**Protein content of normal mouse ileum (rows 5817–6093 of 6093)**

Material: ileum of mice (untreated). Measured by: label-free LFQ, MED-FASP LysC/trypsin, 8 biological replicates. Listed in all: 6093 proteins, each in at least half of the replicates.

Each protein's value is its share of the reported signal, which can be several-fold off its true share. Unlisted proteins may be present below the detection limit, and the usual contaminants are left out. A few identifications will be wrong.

| rank | gene name | protein name | share (ppm) | found in |
| --- | --- | --- | --- | --- |
| 5817 | Sdhaf2 | Succinate dehydrogenase assembly factor 2, mitochondrial | 2.3 | 7/8 |
| 5818 | Plekhf1 | Pleckstrin homology domain-containing family F member 1 | 2.3 | 4/8 |
| 5819 | Cfap57 | Cilia- and flagella-associated protein 57 | 2.3 | 4/8 |
| 5820 | Mvb12a | Multivesicular body subunit 12A | 2.3 | 8/8 |
| 5821 | Klf4 | Krueppel-like factor 4 | 2.3 | 6/8 |
| 5822 | Myo19 | Unconventional myosin-XIX | 2.3 | 6/8 |
| 5823 | Alkbh7 | Alpha-ketoglutarate-dependent dioxygenase alkB homolog 7, mitochondrial | 2.3 | 5/8 |
| 5824 | Cblc | E3 ubiquitin-protein ligase CBL-C | 2.3 | 8/8 |
| 5825 | Habp2 | Factor VII-activating protease | 2.2 | 5/8 |
| 5826 | Mul1 | Mitochondrial ubiquitin ligase activator of NFKB 1 | 2.2 | 7/8 |
| 5827 | Sgk2 | Serine/threonine-protein kinase Sgk2 | 2.2 | 5/8 |
| 5828 | Pon1 | Serum paraoxonase/arylesterase 1 | 2.2 | 5/8 |
| 5829 | Utp6 | U3 small nucleolar RNA-associated protein 6 homolog | 2.2 | 6/8 |
| 5830 | Antxr2 | Anthrax toxin receptor 2 | 2.2 | 8/8 |
| 5831 | Crocc | Rootletin | 2.2 | 4/8 |
| 5832 | Fbxo21 | F-box only protein 21 | 2.2 | 8/8 |
| 5833 | Irf8 | Interferon regulatory factor 8 | 2.2 | 6/8 |
| 5834 | Znf706 | Zinc finger protein 706 | 2.2 | 4/8 |
| 5835 | Selenoi | Ethanolaminephosphotransferase 1 | 2.2 | 6/8 |
| 5836 | Tm2d2 | TM2 domain-containing protein 2 | 2.2 | 5/8 |
| 5837 | Tm7sf3 | Transmembrane 7 superfamily member 3 | 2.2 | 6/8 |
| 5838 | Hmbox1 | Homeobox-containing protein 1 | 2.2 | 8/8 |
| 5839 | Tango2 | Transport and Golgi organization 2 homolog | 2.2 | 4/8 |
| 5840 | Hlcs | Biotin--protein ligase | 2.2 | 6/8 |
| 5841 | Hebp1 | Heme-binding protein 1 | 2.2 | 5/8 |
| 5842 | Cbr2 | Carbonyl reductase [NADPH] 2 | 2.2 | 8/8 |
| 5843 | Nudcd3 | NudC domain-containing protein 3 | 2.2 | 5/8 |
| 5844 | Marf1 | Meiosis regulator and mRNA stability factor 1 | 2.2 | 7/8 |
| 5845 | Fyco1 | FYVE and coiled-coil domain-containing protein 1 | 2.2 | 4/8 |
| 5846 | Bach1 | Transcription regulator protein BACH1 | 2.2 | 7/8 |
| 5847 | Nmnat1 | Nicotinamide/nicotinic acid mononucleotide adenylyltransferase 1 | 2.2 | 5/8 |
| 5848 | Cenpa | Histone H3-like centromeric protein A | 2.1 | 4/8 |
| 5849 | Dmpk | Myotonin-protein kinase | 2.1 | 8/8 |
| 5850 | Usp34 | Ubiquitin carboxyl-terminal hydrolase 34 | 2.1 | 5/8 |
| 5851 | Ifitm2 | Interferon-induced transmembrane protein 2 | 2.1 | 5/8 |
| 5852 | Dnmbp | Dynamin-binding protein | 2.1 | 4/8 |
| 5853 | Cln3 | Battenin | 2.1 | 8/8 |
| 5854 | Ptcd1 | Pentatricopeptide repeat-containing protein 1, mitochondrial | 2.1 | 8/8 |
| 5855 | Oasl2 | 2'-5'-oligoadenylate synthase-like protein 2 | 2.1 | 8/8 |
| 5856 | Arhgap32 | Rho GTPase-activating protein 32 | 2.1 | 4/8 |
| 5857 | Wrap53 | Telomerase Cajal body protein 1 | 2.1 | 4/8 |
| 5858 | Ighv10-1 | Immunoglobulin heavy variable 10-1 | 2.1 | 5/8 |
| 5859 | Sowaha | Ankyrin repeat domain-containing protein SOWAHA | 2.1 | 4/8 |
| 5860 | Hdac4 | Histone deacetylase 4 | 2.1 | 5/8 |
| 5861 | Aff1 | AF4/FMR2 family member 1 | 2.1 | 6/8 |
| 5862 | Nkx2-3/Nkx2-2 | Homeobox protein Nkx-2.3 | 2.1 | 6/8 |
| 5863 | C6 | Complement component C6 | 2 | 7/8 |
| 5864 | Fto | Alpha-ketoglutarate-dependent dioxygenase FTO | 2 | 5/8 |
| 5865 | Wdr59 | GATOR2 complex protein WDR59 | 2 | 4/8 |
| 5866 | Eif4enif1 | Eukaryotic translation initiation factor 4E transporter | 2 | 5/8 |
| 5867 | Abhd17c | Alpha/beta hydrolase domain-containing protein 17C | 2 | 7/8 |
| 5868 | Ypel5 | Protein yippee-like 5 | 2 | 5/8 |
| 5869 | Csf1r | Macrophage colony-stimulating factor 1 receptor | 2 | 4/8 |
| 5870 | Pcbd2 | Pterin-4-alpha-carbinolamine dehydratase 2 | 2 | 4/8 |
| 5871 | Tfcp2l1 | Transcription factor CP2-like protein 1 | 2 | 8/8 |
| 5872 | Myorg | Myogenesis-regulating glycosidase | 2 | 5/8 |
| 5873 | Dipk2a | Divergent protein kinase domain 2A | 2 | 4/8 |
| 5874 | Spart | Spartin | 2 | 4/8 |
| 5875 | Fut2 | Galactoside alpha-(1,2)-fucosyltransferase 2 | 2 | 7/8 |
| 5876 | Kct2 | Keratinocyte-associated transmembrane protein 2 | 2 | 6/8 |
| 5877 | Tmem168 | Transmembrane protein 168 | 2 | 7/8 |
| 5878 | Ctsl | Procathepsin L | 2 | 6/8 |
| 5879 | Zfand1 | AN1-type zinc finger protein 1 | 2 | 6/8 |
| 5880 | Stard5 | StAR-related lipid transfer protein 5 | 2 | 8/8 |
| 5881 | Serinc1 | Serine incorporator 1 | 2 | 5/8 |
| 5882 | Tmem50b | Transmembrane protein 50B | 2 | 4/8 |
| 5883 | Zfyve16 | Zinc finger FYVE domain-containing protein 16 | 2 | 7/8 |
| 5884 | Ctif | CBP80/20-dependent translation initiation factor | 2 | 6/8 |
| 5885 | Usp32 | Ubiquitin carboxyl-terminal hydrolase 32 | 2 | 5/8 |
| 5886 | Tmem263 | Transmembrane protein 263 | 2 | 6/8 |
| 5887 | Ctse | Cathepsin E | 2 | 7/8 |
| 5888 | Ubxn8 | UBX domain-containing protein 8 | 2 | 6/8 |
| 5889 | Gtf3c3 | General transcription factor IIIC, polypeptide 3 | 2 | 5/8 |
| 5890 | Map4k3 | Mitogen-activated protein kinase kinase kinase kinase 3 | 2 | 6/8 |
| 5891 | Recql | ATP-dependent DNA helicase Q1 | 2 | 6/8 |
| 5892 | Ap4b1 | AP-4 complex subunit beta-1 | 2 | 7/8 |
| 5893 | Pou2f1 | POU domain, class 2, transcription factor 1 | 2 | 6/8 |
| 5894 | Srd5a3 | Polyprenal reductase | 2 | 5/8 |
| 5895 | Tpx2 | Targeting protein for Xklp2 | 1.9 | 8/8 |
| 5896 | Znf428 | Zinc finger protein 428 | 1.9 | 6/8 |
| 5897 | Paxip1 | PAX-interacting protein 1 | 1.9 | 5/8 |
| 5898 | Ccnt1 | Cyclin-T1 | 1.9 | 6/8 |
| 5899 | Tbcel | Tubulin-specific chaperone cofactor E-like protein | 1.9 | 5/8 |
| 5900 | Vat1l | Synaptic vesicle membrane protein VAT-1 homolog-like | 1.9 | 5/8 |
| 5901 | Cers4 | Ceramide synthase 4 | 1.9 | 6/8 |
| 5902 | Fhl3 | Four and a half LIM domains protein 3 | 1.9 | 5/8 |
| 5903 | Kansl2 | KAT8 regulatory NSL complex subunit 2 | 1.9 | 7/8 |
| 5904 | Kctd21 | BTB/POZ domain-containing protein KCTD21 | 1.9 | 8/8 |
| 5905 | Rassf2 | Ras association domain-containing protein 2 | 1.9 | 5/8 |
| 5906 | Vezf1 | Vascular endothelial zinc finger 1 | 1.9 | 6/8 |
| 5907 | Rps6kb1 | Ribosomal protein S6 kinase beta-1 | 1.9 | 4/8 |
| 5908 | Lrp10 | Low-density lipoprotein receptor-related protein 10 | 1.9 | 4/8 |
| 5909 | Gtpbp8 | GTP-binding protein 8 | 1.9 | 5/8 |
| 5910 | Ttc33 | Tetratricopeptide repeat protein 33 | 1.9 | 6/8 |
| 5911 | Pglyrp2 | N-acetylmuramoyl-L-alanine amidase | 1.9 | 5/8 |
| 5912 | Cables1 | CDK5 and ABL1 enzyme substrate 1 | 1.8 | 6/8 |
| 5913 | B3GNT2 | N-acetyllactosaminide beta-1,3-N-acetylglucosaminyltransferase 2 | 1.8 | 6/8 |
| 5914 | Ubac1 | Ubiquitin-associated domain-containing protein 1 | 1.8 | 7/8 |
| 5915 | Fes | Tyrosine-protein kinase Fes/Fps | 1.8 | 7/8 |
| 5916 | Pop7 | Ribonuclease P protein subunit p20 | 1.8 | 4/8 |
| 5917 | Muc4 | Mucin-4 | 1.8 | 8/8 |
| 5918 | Cyp39a1 | 24-hydroxycholesterol 7-alpha-hydroxylase | 1.8 | 6/8 |
| 5919 | BC016579 | TPA-induced transmembrane protein homolog | 1.8 | 4/8 |
| 5920 | Il1rn | Interleukin-1 receptor antagonist protein | 1.8 | 7/8 |
| 5921 | Tgfbr3 | Transforming growth factor beta receptor type 3 | 1.8 | 4/8 |
| 5922 | Rexo4 | RNA exonuclease 4 | 1.8 | 8/8 |
| 5923 | Chd1 | Chromodomain-helicase-DNA-binding protein 1 | 1.8 | 4/8 |
| 5924 | Ighg1 | Ig gamma-1 chain C region secreted form | 1.7 | 8/8 |
| 5925 | Phospho1 | Phosphoethanolamine/phosphocholine phosphatase | 1.7 | 5/8 |
| 5926 | Gas1 | Growth arrest-specific protein 1 | 1.7 | 5/8 |
| 5927 | Cnrip1 | CB1 cannabinoid receptor-interacting protein 1 | 1.7 | 7/8 |
| 5928 | C2 | Complement C2 | 1.7 | 8/8 |
| 5929 | Ces1e | Carboxylesterase 1E | 1.7 | 7/8 |
| 5930 | Slc50a1 | Sugar transporter SWEET1 | 1.7 | 8/8 |
| 5931 | Reps1 | RalBP1-associated Eps domain-containing protein 1 | 1.7 | 4/8 |
| 5932 | Cand2 | Cullin-associated NEDD8-dissociated protein 2 | 1.7 | 7/8 |
| 5933 | Gng11 | Guanine nucleotide-binding protein G(I)/G(S)/G(O) subunit gamma-11 | 1.7 | 5/8 |
| 5934 | Bcl10 | B-cell lymphoma/leukemia 10 | 1.7 | 6/8 |
| 5935 | Timm22 | Mitochondrial import inner membrane translocase subunit Tim22 | 1.7 | 4/8 |
| 5936 | Foxp1 | Forkhead box protein P1 | 1.7 | 6/8 |
| 5937 | Leng8 | Leukocyte receptor cluster member 8 homolog | 1.7 | 5/8 |
| 5938 | Cdkn2b | Cyclin-dependent kinase 4 inhibitor B | 1.7 | 8/8 |
| 5939 | Ten1 | CST complex subunit TEN1 | 1.7 | 4/8 |
| 5940 | Serpina10 | Protein Z-dependent protease inhibitor | 1.7 | 7/8 |
| 5941 | Sc5d | Lathosterol oxidase | 1.7 | 5/8 |
| 5942 | Xpnpep3 | Xaa-Pro aminopeptidase 3 | 1.7 | 4/8 |
| 5943 | Ddx49 | Probable ATP-dependent RNA helicase DDX49 | 1.7 | 4/8 |
| 5944 | Ap5z1 | AP-5 complex subunit zeta-1 | 1.6 | 7/8 |
| 5945 | Pdxp | Chronophin | 1.6 | 6/8 |
| 5946 | Etnk1 | Ethanolamine kinase 1 | 1.6 | 4/8 |
| 5947 | Dennd1a | DENN domain-containing protein 1A | 1.6 | 4/8 |
| 5948 | Thap11 | THAP domain-containing protein 11 | 1.6 | 7/8 |
| 5949 | Vti1a | Vesicle transport through interaction with t-SNAREs homolog 1A | 1.6 | 5/8 |
| 5950 | Tbc1d8 | TBC1 domain family member 8 | 1.6 | 7/8 |
| 5951 | Ppp1r9a | Protein phosphatase 1, regulatory subunit 9A | 1.6 | 6/8 |
| 5952 | Cadm1 | Cell adhesion molecule 1 | 1.6 | 4/8 |
| 5953 | Rybp | RING1 and YY1-binding protein | 1.6 | 7/8 |
| 5954 | D630039A03Rik | RIKEN cDNA D630039A03 gene | 1.6 | 5/8 |
| 5955 | Dmac2l | ATP synthase subunit s, mitochondrial | 1.6 | 5/8 |
| 5956 | Tns4 | Tensin-4 | 1.6 | 5/8 |
| 5957 | Mfsd5 | Molybdate-anion transporter | 1.6 | 4/8 |
| 5958 | Higd1a | HIG1 domain family member 1A, mitochondrial | 1.6 | 8/8 |
| 5959 | Slc9a3 | Sodium/hydrogen exchanger 3 | 1.6 | 6/8 |
| 5960 | Slc1a1 | Excitatory amino acid transporter 3 | 1.6 | 5/8 |
| 5961 | Gpr180 | Integral membrane protein GPR180 | 1.6 | 4/8 |
| 5962 | Fyn | Tyrosine-protein kinase Fyn | 1.6 | 7/8 |
| 5963 | Echdc3 | Enoyl-CoA hydratase domain-containing protein 3, mitochondrial | 1.6 | 4/8 |
| 5964 | Azgp1 | Zinc-alpha-2-glycoprotein | 1.6 | 5/8 |
| 5965 | Ube2b/Ube2a | Ubiquitin-conjugating enzyme E2 B | 1.6 | 5/8 |
| 5966 | Nelfe | Negative elongation factor E | 1.5 | 4/8 |
| 5967 | St6galnac6 | Alpha-N-acetylgalactosaminide alpha-2,6-sialyltransferase 6 | 1.5 | 5/8 |
| 5968 | Rxrb | Retinoic acid receptor RXR-beta | 1.5 | 8/8 |
| 5969 | Spta1 | Spectrin alpha chain, erythrocytic 1 | 1.5 | 6/8 |
| 5970 | Tfcp2 | Alpha-globin transcription factor CP2 | 1.5 | 7/8 |
| 5971 | Igkv12-44 | Immunoglobulin kappa variable 12-44 | 1.5 | 4/8 |
| 5972 | Zc3h7a | Zinc finger CCCH type containing 7 A | 1.5 | 4/8 |
| 5973 | Rapgefl1 | Rap guanine nucleotide exchange factor-like 1 | 1.5 | 5/8 |
| 5974 | S100b | Protein S100-B | 1.5 | 6/8 |
| 5975 | Gimap9 | GTPase IMAP family member 9 | 1.5 | 4/8 |
| 5976 | Taf6l | TAF6-like RNA polymerase II p300/CBP-associated factor-associated factor 65 kDa subunit 6L | 1.5 | 5/8 |
| 5977 | Swi5 | DNA repair protein SWI5 homolog | 1.5 | 4/8 |
| 5978 | Tdrd3 | Tudor domain-containing protein 3 | 1.5 | 4/8 |
| 5979 | Abca9 | ATP-binding cassette sub-family A member 9 | 1.5 | 6/8 |
| 5980 | Cry1 | Cryptochrome-1 | 1.5 | 4/8 |
| 5981 | Sdad1 | Protein SDA1 homolog | 1.5 | 5/8 |
| 5982 | Guf1 | Translation factor Guf1, mitochondrial | 1.5 | 6/8 |
| 5983 | Rbms1/Rbms3 | RNA-binding motif, single-stranded-interacting protein 1 | 1.5 | 5/8 |
| 5984 | Aqp4 | Aquaporin-4 | 1.5 | 6/8 |
| 5985 | Aida | Axin interactor, dorsalization-associated protein | 1.5 | 7/8 |
| 5986 | Rcl1 | RNA 3'-terminal phosphate cyclase-like protein | 1.5 | 5/8 |
| 5987 | Rgn | Regucalcin | 1.4 | 4/8 |
| 5988 | Agap2 | Arf-GAP with GTPase, ANK repeat and PH domain-containing protein 2 | 1.4 | 4/8 |
| 5989 | Dhx37 | DEAH (Asp-Glu-Ala-His) box polypeptide 37 | 1.4 | 7/8 |
| 5990 | Gna14 | Guanine nucleotide-binding protein subunit alpha-14 | 1.4 | 6/8 |
| 5991 | Itprip | Inositol 1,4,5-trisphosphate receptor-interacting protein | 1.4 | 6/8 |
| 5992 | H2-Q4 | Histocompatibility 2, Q region locus 4 | 1.4 | 4/8 |
| 5993 | Vps37b | Vacuolar protein sorting-associated protein 37B | 1.4 | 5/8 |
| 5994 | S100a8 | Protein S100-A8 | 1.4 | 4/8 |
| 5995 | Snca | Alpha-synuclein | 1.4 | 7/8 |
| 5996 | Rhbdl2 | Rhomboid-related protein 2 | 1.4 | 4/8 |
| 5997 | Ankrd40 | Ankyrin repeat domain-containing protein 40 | 1.4 | 6/8 |
| 5998 | Sema3b | Semaphorin-3B | 1.4 | 6/8 |
| 5999 | Snip1 | Smad nuclear-interacting protein 1 | 1.4 | 5/8 |
| 6000 | Hmgn1 | Non-histone chromosomal protein HMG-14 | 1.4 | 6/8 |
| 6001 | Stap2 | Signal-transducing adaptor protein 2 | 1.4 | 4/8 |
| 6002 | Gstm7 | Glutathione S-transferase Mu 7 | 1.4 | 7/8 |
| 6003 | Procr | Endothelial protein C receptor | 1.4 | 4/8 |
| 6004 | Igsf8 | Immunoglobulin superfamily member 8 | 1.4 | 6/8 |
| 6005 | Glt8d1 | Glycosyltransferase 8 domain-containing protein 1 | 1.3 | 7/8 |
| 6006 | Lgals12 | Galectin-12 | 1.3 | 7/8 |
| 6007 | Fpgs | Folylpolyglutamate synthase, mitochondrial | 1.3 | 8/8 |
| 6008 | Gramd4 | GRAM domain-containing protein 4 | 1.3 | 5/8 |
| 6009 | Plin4 | Perilipin-4 | 1.3 | 4/8 |
| 6010 | Ssh2 | Protein phosphatase Slingshot homolog 2 | 1.3 | 4/8 |
| 6011 | Fut11 | GDP-fucose protein O-fucosyltransferase 4 | 1.3 | 4/8 |
| 6012 | Ltf | Lactotransferrin | 1.3 | 8/8 |
| 6013 | Cdk12 | Cyclin-dependent kinase 12 | 1.3 | 5/8 |
| 6014 | Depdc7 | DEP domain-containing protein 7 | 1.3 | 8/8 |
| 6015 | Q9CRC3 | UPF0235 protein C15orf40 homolog | 1.2 | 4/8 |
| 6016 | Slc35d1 | Nucleotide sugar transporter SLC35D1 | 1.2 | 8/8 |
| 6017 | Dnajb5 | DnaJ homolog subfamily B member 5 | 1.2 | 4/8 |
| 6018 | Cdc34 | Ubiquitin-conjugating enzyme E2 R1 | 1.2 | 6/8 |
| 6019 | Ccndbp1 | Cyclin-D1-binding protein 1 | 1.2 | 4/8 |
| 6020 | Pxylp1 | 2-phosphoxylose phosphatase 1 | 1.2 | 5/8 |
| 6021 | Triap1 | TP53-regulated inhibitor of apoptosis 1 | 1.2 | 4/8 |
| 6022 | Tmem38b | Trimeric intracellular cation channel type B | 1.2 | 5/8 |
| 6023 | Med25 | Mediator of RNA polymerase II transcription subunit 25 | 1.2 | 8/8 |
| 6024 | Man2a2 | Alpha-mannosidase 2x | 1.2 | 4/8 |
| 6025 | Chaf1a | Chromatin assembly factor 1 subunit A | 1.2 | 7/8 |
| 6026 | Tmem51 | Transmembrane protein 51 | 1.2 | 5/8 |
| 6027 | Limd2 | LIM domain-containing protein 2 | 1.2 | 4/8 |
| 6028 | Rtf2 | Replication termination factor 2 | 1.2 | 4/8 |
| 6029 | Cblif | Cobalamin binding intrinsic factor | 1.2 | 6/8 |
| 6030 | Cradd | Death domain-containing protein CRADD | 1.2 | 8/8 |
| 6031 | Orai1 | Calcium release-activated calcium channel protein 1 | 1.2 | 4/8 |
| 6032 | Znf513 | Zinc finger protein 513 | 1.2 | 6/8 |
| 6033 | Syf2 | Pre-mRNA-splicing factor SYF2 | 1.2 | 4/8 |
| 6034 | Sst | Somatostatin | 1.2 | 4/8 |
| 6035 | Maged1 | Melanoma-associated antigen D1 | 1.1 | 6/8 |
| 6036 | Nxpe4 | NXPE family member 4 | 1.1 | 5/8 |
| 6037 | Brd8 | Bromodomain-containing protein 8 | 1.1 | 5/8 |
| 6038 | Wdr76 | WD repeat-containing protein 76 | 1.1 | 7/8 |
| 6039 | Taf1 | Transcription initiation factor TFIID subunit 1 | 1.1 | 5/8 |
| 6040 | Rrp8 | Ribosomal RNA-processing protein 8 | 1.1 | 4/8 |
| 6041 | Fhip1a | FHF complex subunit HOOK-interacting protein 1A | 1.1 | 8/8 |
| 6042 | Pex11a | Peroxisomal membrane protein 11A | 1.1 | 4/8 |
| 6043 | Usb1 | U6 snRNA phosphodiesterase 1 | 1.1 | 5/8 |
| 6044 | 1810065E05Rik | RIKEN cDNA 1810065E05 gene | 1.1 | 8/8 |
| 6045 | Acaa1b | 3-ketoacyl-CoA thiolase B, peroxisomal | 1.1 | 6/8 |
| 6046 | Eef1akmt2 | EEF1A lysine methyltransferase 2 | 1.1 | 4/8 |
| 6047 | Sumf2 | Inactive C-alpha-formylglycine-generating enzyme 2 | 1.1 | 4/8 |
| 6048 | Nup43 | Nucleoporin Nup43 | 1.1 | 4/8 |
| 6049 | RO60 | RNA-binding protein Ro60 | 1.1 | 6/8 |
| 6050 | Klhdc10 | Kelch domain-containing protein 10 | 1.1 | 5/8 |
| 6051 | Ly6d | Lymphocyte antigen 6D | 1.1 | 4/8 |
| 6052 | Nrbf2 | Nuclear receptor-binding factor 2 | 1 | 5/8 |
| 6053 | Ube2l6 | Ubiquitin/ISG15-conjugating enzyme E2 L6 | 1 | 4/8 |
| 6054 | Rnf113a2 | Ring finger protein 113A2 | 1 | 4/8 |
| 6055 | Ppp1r13b | Apoptosis-stimulating of p53 protein 1 | 1 | 8/8 |
| 6056 | Gnptab | N-acetylglucosamine-1-phosphotransferase subunits alpha/beta | 1 | 4/8 |
| 6057 | Hspb7 | Heat shock protein beta-7 | 1 | 4/8 |
| 6058 | Tceal3 | Transcription elongation factor A protein-like 3 | 0.99 | 4/8 |
| 6059 | Glmn | Glomulin | 0.99 | 7/8 |
| 6060 | Serpind1 | Heparin cofactor 2 | 0.98 | 5/8 |
| 6061 | B3galt5 | Beta-1,3-galactosyltransferase 5 | 0.98 | 5/8 |
| 6062 | Pcsk1 | Neuroendocrine convertase 1 | 0.98 | 5/8 |
| 6063 | Madcam1 | Mucosal addressin cell adhesion molecule 1 | 0.97 | 5/8 |
| 6064 | Sash1 | SAM and SH3 domain-containing protein 1 | 0.96 | 6/8 |
| 6065 | Aven | Cell death regulator Aven | 0.92 | 6/8 |
| 6066 | Mansc1 | MANSC domain-containing protein 1 | 0.92 | 4/8 |
| 6067 | Kmt2b | Histone-lysine N-methyltransferase 2B | 0.91 | 5/8 |
| 6068 | Ppp3cb | Serine/threonine-protein phosphatase 2B catalytic subunit beta isoform | 0.88 | 4/8 |
| 6069 | A0A1Y7VIT3 |  | 0.87 | 5/8 |
| 6070 | Slc25a40 | Mitochondrial glutathione transporter SLC25A40 | 0.85 | 6/8 |
| 6071 | Ncapg2 | Condensin-2 complex subunit G2 | 0.85 | 5/8 |
| 6072 | Kntc1 | Kinetochore-associated protein 1 | 0.83 | 4/8 |
| 6073 | Acyp2 | Acylphosphatase-2 | 0.82 | 4/8 |
| 6074 | Xxylt1 | Xyloside xylosyltransferase 1 | 0.82 | 5/8 |
| 6075 | Coprs | Coordinator of PRMT5 and differentiation stimulator | 0.8 | 4/8 |
| 6076 | Uros | Uroporphyrinogen-III synthase | 0.8 | 4/8 |
| 6077 | Stambpl1 | AMSH-like protease | 0.79 | 4/8 |
| 6078 | Myo10 | Unconventional myosin-X | 0.78 | 4/8 |
| 6079 | Zfyve21 | Zinc finger FYVE domain-containing protein 21 | 0.78 | 5/8 |
| 6080 | Akap10 | A-kinase anchor protein 10, mitochondrial | 0.77 | 4/8 |
| 6081 | Bloc1s1 | Biogenesis of lysosome-related organelles complex 1 subunit 1 | 0.76 | 4/8 |
| 6082 | Nfyb | Nuclear transcription factor Y subunit beta | 0.73 | 4/8 |
| 6083 | Arl6 | ADP-ribosylation factor-like protein 6 | 0.73 | 6/8 |
| 6084 | Phf3 | PHD finger protein 3 | 0.71 | 5/8 |
| 6085 | Igkv8-19 | Immunoglobulin kappa variable 8-19 | 0.66 | 4/8 |
| 6086 | Slc35f5 | Solute carrier family 35 member F5 | 0.66 | 4/8 |
| 6087 | Cyp2d10 | Cytochrome P450 2D10 | 0.64 | 4/8 |
| 6088 | mt-Nd2 | NADH-ubiquinone oxidoreductase chain 2 | 0.63 | 4/8 |
| 6089 | Tsc2 | Tuberin | 0.62 | 4/8 |
| 6090 | Tdp1 | Tyrosyl-DNA phosphodiesterase 1 | 0.58 | 4/8 |
| 6091 | Ighv7-3 | Ig heavy chain V region MOPC 47A | 0.53 | 4/8 |
| 6092 | Meis1/Meis2 | Homeobox protein Meis1 | 0.45 | 4/8 |
| 6093 | Zap70 | Tyrosine-protein kinase ZAP-70 | 0.37 | 4/8 |